**nsun2 (tRNA (cytosine(34)-C(5))-methyltransferase), Danio rerio [A5PMI3]**

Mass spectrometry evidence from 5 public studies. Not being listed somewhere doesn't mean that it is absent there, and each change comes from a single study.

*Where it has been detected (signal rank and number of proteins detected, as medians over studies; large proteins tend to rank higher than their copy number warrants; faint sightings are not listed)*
  PAC2 cells [#1700 of 6400 (1 study)]
  embryo [#1300 of 3800 (1 study)]
  liver [#2100 of 5200 (1 study)]
  larval trunk [#2400 of 5700 (1 study)]
  sperm [#2800 of 4700 (1 study)]

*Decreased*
  day 28 (late stationary phase) vs day 4 (early exponential phase) [zebrafish PAC2 embryonic cell line cultured cells]: 1.5× (n=3)